**Lipid composition of healthy human blood plasma (positive-ion mode)**

Blood plasma from healthy adults, who served as controls in a metabolic syndrome study, was profiled by reversed-phase LC-MS lipidomics in positive-ion mode. The species are named by class and by total carbons and double bonds across their fatty acyl chains.

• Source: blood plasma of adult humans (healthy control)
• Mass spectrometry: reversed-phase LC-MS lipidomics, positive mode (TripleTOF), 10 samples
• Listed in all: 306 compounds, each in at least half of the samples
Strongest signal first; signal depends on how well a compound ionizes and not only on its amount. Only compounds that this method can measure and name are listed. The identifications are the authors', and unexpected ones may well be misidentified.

• PC 34:2
• PC 36:2
• PC 34:1
• PC 36:4
• LPC 16:0
• TG 52:3
• SM 34:1
• PC 38:4
• PC 38:6
• LPC 18:0
• TG 52:2
• TG 52:4
• PC 38:3
• LPC 18:2
• TG 54:4
• PC 36:1
• TG 50:2
• SM 42:2
• LPC 18:1
• TG 54:5
• TG 54:3
• TG 50:3
• LPC 17:0
• TG 50:1
• SM 36:2
• SM 36:1
• TG 52:1
• SM 40:2
• SM 34:2
• SM 42:1
• SM 32:1
• TG 52:5
• SM 40:1
• TG 54:6
• TG 54:2
• SM 38:1
• SM 35:1
• TG 48:2
• TG 48:1
• TG 56:7
• TG 56:6
• LPC 20:4
• TG 50:4
• TG 56:5
• TG 54:7
• CE 18:2
• PC 30:0
• TG 56:8
• TG 48:3
• SM 38:2
• PE 34:0
• TG 50:0
• TG 53:3
• PC 40:4
• TG 51:2
• TG 52:6
• TG 56:4
• TG 51:3
• PE 38:4
• TG 48:0
• TG 52:0
• TG 54:1
• SM 42:4
• PE P-38:5
• PE P-38:4
• TG 53:2
• SM 36:0
• PC 38:7
• LPC 20:3
• TG 53:4
• TG 46:1
• LPC P-18:0
• LPC 16:1
• SM 42:0
• PC 38:8
• SM 38:0
• SM 40:0
• LPC 20:5
• PE 36:2
• TG 58:8
• LPC 22:6
• TG 50:5
• TG 56:3
• PE P-36:4
• TG 58:7
• TG 51:4
• TG 46:2
• TG 51:1
• TG 58:9
• SM 43:2
• PE P-38:6
• SM 37:1
• PE P-36:2
• SM 43:1
• LPE 18:0
• TG 53:5
• PE 34:2
• PE 36:4
• PE 38:6
• TG 49:2
• SM 39:2
• PE P-40:6
• TG 56:9
• TG 53:6
• TG 49:1
• LPE 18:2
• PE 36:3
• CE 18:1
• TG 58:6
• PE P-36:3
• TG 56:2
• PC 34:3
• SM 32:2
• PS 34:0
• PC 32:2
• SM 32:0
• TG 54:8
• SM 41:1
• TG 53:7
• LPC 14:0
• CE 20:4
• PE P-38:3
• LPE 20:4
• PE P-40:5
• TG 46:0
• SM 37:2
• TG 58:10
• SM 35:2
• SM 39:0
• PE P-34:2
• PC 40:9
• LPC 22:5
• TG 55:6
• LPC 20:2
• TG 53:1
• TG 58:5
• PC 36:6
• TG 44:1
• LPC 15:0
• SM 33:0
• SM 41:2
• PC 39:4
• LPE 18:1
• PE 38:3
• TG 49:3
• TG 46:3
• LPC 20:1
• LPC 18:3
• TG 55:3
• TG 54:0
• TG 52:7
• SM 37:0
• LPE 22:6
• DG 36:2
• PE 36:1
• TG 55:5
• PE 40:5
• SM 30:1
• SM 31:1
• PC 34:5
• PC 34:0
• LPE 16:0
• TG 55:4
• PC 36:5
• LPC 20:0
• DG 36:4
• PE 34:1
• TG 55:2
• PC 34:4
• TG 58:4
• TG 60:10
• SM 44:2
• CE 18:3
• SM 40:4
• SM 39:1
• CE 20:3
• PC 37:4
• TG 44:2
• DG 36:3
• TG 55:8
• TG 56:1
• CE 22:6
• LPC 22:4
• SM 38:4
• PE P-40:4
• TG 58:3
• PC 39:3
• LPC 19:0
• PC 38:5
• PC 42:10
• PC 42:7
• PC 32:3
• PC 36:0
• TG 57:6
• TG 60:8
• TG 60:9
• PC 40:8
• PC 32:1
• DG 34:2
• TG 57:7
• PC 40:2
• LPC 24:0
• TG 42:0
• TG 60:11
• PC 40:3
• PC 33:3
• TG 58:2
• TG 60:12
• SM 33:2
• TG 58:11
• PE P-34:1
• PA 34:0
• LPE 20:3
• PE P-36:5
• TG 42:1
• PC 35:5
• TG 57:8
• CE 20:5
• PC 40:7
• TG 56:10
• SM 44:1
• PC 32:0
• PC 36:7
• LPE 22:5
• TG 60:7
• PC 40:10
• TG 53:0
• PC 42:2
• TG 54:9
• PC 40:6
• TG 57:2
• PE 36:5
• TG 57:3
• PC 38:9
• PC 42:3
• TG 55:1
• TG 60:6
• PE P-36:1
• PC P-36:4
• PC 42:4
• LPC 22:0
• PC 39:2
• DG 36:1
• PC 42:9
• PE P-40:3
• PE P-38:2
• TG 58:1
• PC 32:4
• CE 16:0
• TG 60:5
• LPC P-20:0
• TG 40:0
• PC 44:4
• DG 38:4
• DG 34:3
• LPC 26:0
• PE P-38:1
• PC 30:1
• PC 41:4
• PE 35:2
• CE 16:1
• PE P-42:6
• PE 39:6
• PC 36:3
• LPE 20:5
• DG 38:6
• SM 28:1
• TG 62:11
• LPC 22:1
• DG 34:0
• PC 42:11
• LPC 24:1
• PC 30:3
• TG 62:12
• TG 57:1
• DG 36:5
• TG 40:1
• TG 62:10
• DG 38:5
• PC 28:0
• TG 62:13
• PC P-42:5
• DG 32:1
• DG 38:3
• TG 58:12
• DG 40:7
• DG 32:0
• CE 18:0
• MG 18:2
• SM 30:0
• TG 60:13
• LPC 23:0
• DG 32:2
• DG 40:5
• PC 38:0
• TG 56:0
• CE 22:4
• PE P-34:0
• TG 62:14
• PE 32:1
• DG 38:2
• DG 40:8
• PC 46:5
• PC 44:12
• SM 29:1
• TG 58:13

Phosphatidylcholines PC 34:2, 36:2, 34:1 and 36:4 lead, followed by lysophosphatidylcholine 16:0, sphingomyelin 34:1 and triglycerides such as TG 52:3 and 52:2. This matches the lipoprotein-rich composition of plasma. Cholesteryl esters rank low, but these ionize poorly in this mode, so their ranking understates how much is present.